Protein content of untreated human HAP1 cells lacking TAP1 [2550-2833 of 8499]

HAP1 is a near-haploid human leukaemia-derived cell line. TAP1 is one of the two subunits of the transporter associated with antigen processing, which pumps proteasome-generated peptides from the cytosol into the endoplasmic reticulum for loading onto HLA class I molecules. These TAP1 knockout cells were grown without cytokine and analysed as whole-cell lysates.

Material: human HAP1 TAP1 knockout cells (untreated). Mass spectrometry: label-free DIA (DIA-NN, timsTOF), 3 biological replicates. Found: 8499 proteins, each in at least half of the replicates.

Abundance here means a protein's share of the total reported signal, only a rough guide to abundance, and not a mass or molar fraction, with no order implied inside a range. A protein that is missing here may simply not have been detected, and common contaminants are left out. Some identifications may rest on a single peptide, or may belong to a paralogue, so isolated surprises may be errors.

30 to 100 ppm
Gene name	Protein id	Name
AACS	Q86V21	Acetoacetyl-CoA synthetase
ACBD3	Q9H3P7	Golgi resident protein GCP60
ACOT13	Q9NPJ3	Acyl-coenzyme A thioesterase 13
ACSL4	O60488	Long-chain-fatty-acid--CoA ligase 4
ADD2	P35612	Beta-adducin
ADPRS	Q9NX46	ADP-ribosylhydrolase ARH3
AIFM2	Q9BRQ8	Ferroptosis suppressor protein 1
AKR1E2	Q96JD6	1,5-anhydro-D-fructose reductase
ALDH16A1	Q8IZ83	Aldehyde dehydrogenase family 16 member A1
ALDH4A1	P30038	Delta-1-pyrroline-5-carboxylate dehydrogenase, mitochondrial
ALG1	Q9BT22	Chitobiosyldiphosphodolichol beta-mannosyltransferase
AMFR	Q9UKV5	E3 ubiquitin-protein ligase AMFR
AP2S1	P53680	AP-2 complex subunit sigma
ARFGAP1	Q8N6T3	ADP-ribosylation factor GTPase-activating protein 1
ARHGAP35	Q9NRY4	Rho GTPase-activating protein 35
ARID1A	O14497	AT-rich interactive domain-containing protein 1A
ARID3B	Q8IVW6	AT-rich interactive domain-containing protein 3B
ARMCX3	Q9UH62	Armadillo repeat-containing X-linked protein 3
ARPP19	P56211	cAMP-regulated phosphoprotein 19
ASCC2	Q9H1I8	Activating signal cointegrator 1 complex subunit 2
ATAD2	Q6PL18	ATPase family AAA domain-containing protein 2
ATRIP	Q8WXE1	ATR-interacting protein
BACC1	Q8IXM2	BPTF-associated chromatin complex component 1
BCOR	Q6W2J9	BCL-6 corepressor
BIRC6	Q9NR09	Dual E2 ubiquitin-conjugating enzyme/E3 ubiquitin-protein ligase BIRC6
BPGM	P07738	Bisphosphoglycerate mutase
BPNT1	O95861	3'(2'),5'-bisphosphate nucleotidase 1
BPNT2	Q9NX62	Golgi-resident adenosine 3',5'-bisphosphate 3'-phosphatase
BPTF	Q12830	Nucleosome-remodeling factor subunit BPTF
BRD3	Q15059	Bromodomain-containing protein 3
C1orf52	Q8N6N3	UPF0690 protein C1orf52
CA2	P00918	Carbonic anhydrase 2
CCDC47	Q96A33	PAT complex subunit CCDC47
CCND2	P30279	G1/S-specific cyclin-D2
CCND3	P30281	G1/S-specific cyclin-D3
CD276	Q5ZPR3	CD276 antigen
CD55	P08174	Complement decay-accelerating factor
CD59	P13987	CD59 glycoprotein
CD9	P21926	CD9 antigen
CDIPT	O14735	CDP-diacylglycerol--inositol 3-phosphatidyltransferase
CHD3	Q12873	Chromodomain-helicase-DNA-binding protein 3
CHRAC1	Q9NRG0	Chromatin accessibility complex protein 1
CHTOP	Q9Y3Y2	Chromatin target of PRMT1 protein
CHURC1	Q8WUH1	Protein Churchill
CIAO2A	Q9H5X1	Cytosolic iron-sulfur assembly component 2A
CLASP1	Q7Z460	CLIP-associating protein 1
CLASP2	O75122	CLIP-associating protein 2
CLINT1	Q14677	Clathrin interactor 1
CLIP1	P30622	CAP-Gly domain-containing linker protein 1
CLP1	Q92989	Polyribonucleotide 5'-hydroxyl-kinase Clp1
CMC2	Q9NRP2	COX assembly mitochondrial protein 2 homolog
COG4	Q9H9E3	Conserved oligomeric Golgi complex subunit 4
COMT	P21964	Catechol O-methyltransferase
COX6C	P09669	Cytochrome c oxidase subunit 6C
CSRP2	Q16527	Cysteine and glycine-rich protein 2
CUL5	Q93034	Cullin-5
CXADR	P78310	Coxsackievirus and adenovirus receptor
DCTD	P32321	Deoxycytidylate deaminase
DCTN4	Q9UJW0	Dynactin subunit 4
DDX31	Q9H8H2	ATP-dependent DNA helicase DDX31
DDX51	Q8N8A6	ATP-dependent RNA helicase DDX51
DERA	Q9Y315	Deoxyribose-phosphate aldolase
DHTKD1	Q96HY7	2-oxoadipate dehydrogenase complex component E1
DHX37	Q8IY37	Probable ATP-dependent RNA helicase DHX37
DIDO1	Q9BTC0	Death-inducer obliterator 1
DMAP1	Q9NPF5	DNA methyltransferase 1-associated protein 1
DNAAF10	Q96MX6	Dynein axonemal assembly factor 10
DNAJC2	Q99543	DnaJ homolog subfamily C member 2
DNPH1	O43598	5-hydroxymethyl-dUMP N-hydrolase
DPP7	Q9UHL4	Dipeptidyl peptidase 2
DRAP1	Q14919	Dr1-associated corepressor
EARS2	Q5JPH6	Nondiscriminating glutamyl-tRNA synthetase EARS2, mitochondrial
ECD	O95905	Protein ecdysoneless homolog
ECI2	O75521	Enoyl-CoA delta isomerase 2
EEFSEC	P57772	Selenocysteine-specific elongation factor
ELF2	Q15723	ETS-related transcription factor Elf-2
ERAL1	O75616	GTPase Era, mitochondrial
ERAP1	Q9NZ08	Endoplasmic reticulum aminopeptidase 1
ERI3	O43414	ERI1 exoribonuclease 3
EXOC2	Q96KP1	Exocyst complex component 2
FAHD2A	Q96GK7	Oxaloacetate tautomerase FAHD2A, mitochondrial
FAR1	Q8WVX9	Fatty acyl-CoA reductase 1
FIP1L1	Q6UN15	Pre-mRNA 3'-end-processing factor FIP1
FKBP11	Q9NYL4	Peptidyl-prolyl cis-trans isomerase FKBP11
FKBP2	P26885	Peptidyl-prolyl cis-trans isomerase FKBP2
FLAD1	Q8NFF5	FAD synthase
FOXRED1	Q96CU9	FAD-dependent oxidoreductase domain-containing protein 1
GIPC1	O14908	PDZ domain-containing protein GIPC1
GIT1	Q9Y2X7	ARF GTPase-activating protein GIT1
GLB1	P16278	Beta-galactosidase
GNAI1	P63096	Guanine nucleotide-binding protein G(i) subunit alpha-1
GNE	Q9Y223	Bifunctional UDP-N-acetylglucosamine 2-epimerase/N-acetylmannosamine kinase
GOLGB1	Q14789	Golgin subfamily B member 1
GPM6A	P51674	Neuronal membrane glycoprotein M6-a
GPT2	Q8TD30	Alanine aminotransferase 2
GRAMD1A	Q96CP6	Protein Aster-A
GSK3B	P49841	Glycogen synthase kinase-3 beta
GSTK1	Q9Y2Q3	Glutathione S-transferase kappa 1
GTF2F1	P35269	General transcription factor IIF subunit 1
GTF3C5	Q9Y5Q8	General transcription factor 3C polypeptide 5
HACL1	Q9UJ83	2-hydroxyacyl-CoA lyase 1
HERC2	O95714	E3 ubiquitin-protein ligase HERC2
HGH1	Q9BTY7	Protein HGH1 homolog
HIKESHI	Q53FT3	Protein Hikeshi
HJURP	Q8NCD3	Holliday junction recognition protein
HPCAL1	P37235	Hippocalcin-like protein 1
HSF1	Q00613	Heat shock factor protein 1
INPPL1	O15357	Phosphatidylinositol 3,4,5-trisphosphate 5-phosphatase 2
INTS9	Q9NV88	Integrator complex subunit 9
IQGAP3	Q86VI3	Ras GTPase-activating-like protein IQGAP3
ITGA2	P17301	Integrin alpha-2
JAM3	Q9BX67	Junctional adhesion molecule C
KAT7	O95251	Histone acetyltransferase KAT7
KDM3B	Q7LBC6	Lysine-specific demethylase 3B
KIF13B	Q9NQT8	Kinesin-like protein KIF13B
KIF20A	O95235	Kinesin-like protein KIF20A
KIFC1	Q9BW19	Kinesin-like protein KIFC1
KREMEN2	Q8NCW0	Kremen protein 2
LCLAT1	Q6UWP7	Lysocardiolipin acyltransferase 1
LIN7A	O14910	Protein lin-7 homolog A
LLGL1	Q15334	Lethal(2) giant larvae protein homolog 1
LLPH	Q9BRT6	Protein LLP homolog
LNPEP	Q9UIQ6	Leucyl-cystinyl aminopeptidase
LNPK	Q9C0E8	Endoplasmic reticulum junction formation protein lunapark
LRBA	P50851	Lipopolysaccharide-responsive and beige-like anchor protein
MAK16	Q9BXY0	Protein MAK16 homolog
MBD3	O95983	Methyl-CpG-binding domain protein 3
MEA1	Q16626	Male-enhanced antigen 1
MED20	Q9H944	Mediator of RNA polymerase II transcription subunit 20
MED6	O75586	Mediator of RNA polymerase II transcription subunit 6
MEMO1	Q9Y316	Protein MEMO1
MIEN1	Q9BRT3	Migration and invasion enhancer 1
MIF4GD	A9UHW6	MIF4G domain-containing protein
MMTAG2	Q9BU76	Multiple myeloma tumor-associated protein 2
MON2	Q7Z3U7	Protein MON2 homolog
MOXD1	Q6UVY6	DBH-like monooxygenase protein 1
MPRIP	Q6WCQ1	Myosin phosphatase Rho-interacting protein
MRM1	Q6IN84	rRNA methyltransferase 1, mitochondrial
MRPL14	Q6P1L8	Large ribosomal subunit protein uL14m
MRPL15	Q9P015	Large ribosomal subunit protein uL15m
MRPL41	Q8IXM3	Large ribosomal subunit protein mL41
MRPS18A	Q9NVS2	Large ribosomal subunit protein mL66
MRPS6	P82932	Small ribosomal subunit protein bS6m
MT-ATP8	P03928	ATP synthase F(0) complex subunit 8
MTARC1	Q5VT66	Mitochondrial amidoxime-reducing component 1
MTR	Q99707	Methionine synthase
MYO3B	Q8WXR4	Myosin-IIIb
MYO5A	Q9Y4I1	Unconventional myosin-Va
NAGK	Q9UJ70	N-acetyl-D-glucosamine kinase
NBN	O60934	Nibrin
NCK1	P16333	SH2/SH3 adapter protein NCK1
NCK2	O43639	Cytoplasmic protein NCK2
NDC80	O14777	Kinetochore protein NDC80 homolog
NDUFA9	Q16795	NADH dehydrogenase [ubiquinone] 1 alpha subcomplex subunit 9, mitochondrial
NECAP1	Q8NC96	Adaptin ear-binding coat-associated protein 1
NFIC	P08651	Nuclear factor 1 C-type
NGDN	Q8NEJ9	Neuroguidin
NOP10	Q9NPE3	H/ACA ribonucleoprotein complex subunit 3
NOVA1	P51513	RNA-binding protein Nova-1
NPM3	O75607	Nucleoplasmin-3
NSUN5	Q96P11	28S rRNA (cytosine-C(5))-methyltransferase
NT5C2	P49902	Cytosolic purine 5'-nucleotidase
NUCB2	P80303	Nucleobindin-2
OBI1	Q5W0B1	ORC ubiquitin ligase 1
OCC1	Q8TAD7	Overexpressed in colon carcinoma 1 protein
OGFR	Q9NZT2	Opioid growth factor receptor
P4HA2	O15460	Prolyl 4-hydroxylase subunit alpha-2
PALLD	Q8WX93	Palladin
PAXBP1	Q9Y5B6	PAX3- and PAX7-binding protein 1
PBRM1	Q86U86	Protein polybromo-1
PCLAF	Q15004	PCNA-associated factor
PCM1	Q15154	Pericentriolar material 1 protein
PCYT1A	P49585	Choline-phosphate cytidylyltransferase A
PDPR	Q8NCN5	Pyruvate dehydrogenase phosphatase regulatory subunit, mitochondrial
PDXP	Q96GD0	Chronophin
PEA15	Q15121	Astrocytic phosphoprotein PEA-15
PEF1	Q9UBV8	Peflin
PEX14	O75381	Peroxisomal membrane protein PEX14
PHF14	O94880	PHD finger protein 14
PIGS	Q96S52	GPI-anchor transamidase component PIGS
PIGT	Q969N2	GPI-anchor transamidase component PIGT
PIK3R4	Q99570	Phosphoinositide 3-kinase regulatory subunit 4
PLA2G4A	P47712	Cytosolic phospholipase A2
PLD3	Q8IV08	5'-3' exonuclease PLD3
PLEKHA5	Q9HAU0	Pleckstrin homology domain-containing family A member 5
PLOD2	O00469	Procollagen-lysine,2-oxoglutarate 5-dioxygenase 2
POLR1B	Q9H9Y6	DNA-directed RNA polymerase I subunit RPA2
POLR1D	P0DPB6	DNA-directed RNA polymerases I and III subunit RPAC2
POLR1G	O15446	DNA-directed RNA polymerase I subunit RPA34
POLR2C	P19387	DNA-directed RNA polymerase II subunit RPB3
POLR2L	P62875	DNA-directed RNA polymerases I, II, and III subunit RPABC5
POLR3F	Q9H1D9	DNA-directed RNA polymerase III subunit RPC6
PON2	Q15165	Serum paraoxonase/arylesterase 2
POP7	O75817	Ribonuclease P protein subunit p20
PPIG	Q13427	Peptidyl-prolyl cis-trans isomerase G
PPM1A	P35813	Protein phosphatase 1A
PPM1B	O75688	Protein phosphatase 1B
PPP2R5E	Q16537	Serine/threonine-protein phosphatase 2A 56 kDa regulatory subunit epsilon isoform
PRKAA1	Q13131	5'-AMP-activated protein kinase catalytic subunit alpha-1
PRKCD	Q05655	Protein kinase C delta type
PRPF38B	Q5VTL8	Pre-mRNA-splicing factor 38B
PSEN1	P49768	Presenilin-1
PSME3IP1	Q9GZU8	PSME3-interacting protein
PSMG3	Q9BT73	Proteasome assembly chaperone 3
RAB9A	P51151	Ras-related protein Rab-9A
RAP2B	P61225	Ras-related protein Rap-2b
RBFOX2	O43251	RNA binding protein fox-1 homolog 2
RCOR1	Q9UKL0	REST corepressor 1
RHOG	P84095	Rho-related GTP-binding protein RhoG
RIPOR1	Q6ZS17	Rho family-interacting cell polarization regulator 1
RMDN1	Q96DB5	Regulator of microtubule dynamics protein 1
RNF2	Q99496	E3 ubiquitin-protein ligase RING2
RNF20	Q5VTR2	E3 ubiquitin-protein ligase BRE1A
RPAP3	Q9H6T3	RNA polymerase II-associated protein 3
RPIA	P49247	Ribose-5-phosphate isomerase
RTCA	O00442	RNA 3'-terminal phosphate cyclase
RUFY1	Q96T51	RUN and FYVE domain-containing protein 1
SAMD1	Q6SPF0	Sterile alpha motif domain-containing protein 1
SAP30BP	Q9UHR5	SAP30-binding protein
SCAMP4	Q969E2	Secretory carrier-associated membrane protein 4
SCLT1	Q96NL6	Sodium channel and clathrin linker 1
SCO2	O43819	Protein SCO2 homolog, mitochondrial
SCYL1	Q96KG9	N-terminal kinase-like protein
SDF4	Q9BRK5	45 kDa calcium-binding protein
SDSL	Q96GA7	Serine dehydratase-like
SENP3	Q9H4L4	Sentrin-specific protease 3
SETD3	Q86TU7	Actin-histidine N-methyltransferase
SHPRH	Q149N8	E3 ubiquitin-protein ligase SHPRH
SKIC2	Q15477	Superkiller complex protein 2
SLC12A2	P55011	Solute carrier family 12 member 2
SLC25A24	Q6NUK1	Mitochondrial adenyl nucleotide antiporter SLC25A24
SMAP1	Q8IYB5	Stromal membrane-associated protein 1
SMARCC2	Q8TAQ2	SWI/SNF complex subunit SMARCC2
SNAP23	O00161	Synaptosomal-associated protein 23
SNAP29	O95721	Synaptosomal-associated protein 29
SORBS3	O60504	Vinexin
SPTBN2	O15020	Spectrin beta chain, non-erythrocytic 2
SRBD1	Q8N5C6	S1 RNA-binding domain-containing protein 1
SSU72	Q9NP77	RNA polymerase II subunit A C-terminal domain phosphatase SSU72
STX12	Q86Y82	Syntaxin-12
SUMF2	Q8NBJ7	Inactive C-alpha-formylglycine-generating enzyme 2
SUPV3L1	Q8IYB8	ATP-dependent RNA helicase SUPV3L1, mitochondrial
SWAP70	Q9UH65	Switch-associated protein 70
TBCE	Q15813	Tubulin-specific chaperone E
TBL1XR1	Q9BZK7	F-box-like/WD repeat-containing protein TBL1XR1
TFIP11	Q9UBB9	Tuftelin-interacting protein 11
TJP1	Q07157	Tight junction protein 1
TJP2	Q9UDY2	Tight junction protein 2
TM9SF4	Q92544	Transmembrane 9 superfamily member 4
TMCO1	Q9UM00	Calcium load-activated calcium channel
TMED3	Q9Y3Q3	Transmembrane emp24 domain-containing protein 3
TMED7	Q9Y3B3	Transmembrane emp24 domain-containing protein 7
TMEM123	Q8N131	Porimin
TMEM165	Q9HC07	Putative divalent cation/proton antiporter TMEM165
TMEM70	Q9BUB7	Transmembrane protein 70, mitochondrial
TMX4	Q9H1E5	Thioredoxin-related transmembrane protein 4
TRABD	Q9H4I3	TraB domain-containing protein
TRAPPC1	Q9Y5R8	Trafficking protein particle complex subunit 1
TRIM24	O15164	Transcription intermediary factor 1-alpha
TRIR	Q9BQ61	Telomerase RNA component interacting RNase
TRMT2A	Q8IZ69	tRNA (uracil-5-)-methyltransferase homolog A
TRNT1	Q96Q11	CCA tRNA nucleotidyltransferase 1, mitochondrial
TTC4	O95801	Tetratricopeptide repeat protein 4
TWF2	Q6IBS0	Twinfilin-2
UBE2E1	P51965	Ubiquitin-conjugating enzyme E2 E1
UBLCP1	Q8WVY7	Ubiquitin-like domain-containing CTD phosphatase 1
UBR5	O95071	E3 ubiquitin-protein ligase UBR5
ULK3	Q6PHR2	Serine/threonine-protein kinase ULK3
UPF3B	Q9BZI7	Regulator of nonsense transcripts 3B
URB1	O60287	Nucleolar pre-ribosomal-associated protein 1
URB2	Q14146	Unhealthy ribosome biogenesis protein 2 homolog
USP15	Q9Y4E8	Ubiquitin carboxyl-terminal hydrolase 15
USP8	P40818	Ubiquitin carboxyl-terminal hydrolase 8
USP9Y	O00507	Ubiquitin carboxyl-terminal hydrolase 9Y
VAMP3	Q15836	Vesicle-associated membrane protein 3
VKORC1L1	Q8N0U8	Vitamin K epoxide reductase complex subunit 1-like protein 1
VPS13C	Q709C8	Intermembrane lipid transfer protein VPS13C
WASHC3	Q9Y3C0	WASH complex subunit 3
WIPF3	A6NGB9	WAS/WASL-interacting protein family member 3
WTAP	Q15007	Pre-mRNA-splicing regulator WTAP
XIAP	P98170	E3 ubiquitin-protein ligase XIAP
YTHDC2	Q9H6S0	3'-5' RNA helicase YTHDC2
YY1	P25490	Transcriptional repressor protein YY1
ZC3H13	Q5T200	Zinc finger CCCH domain-containing protein 13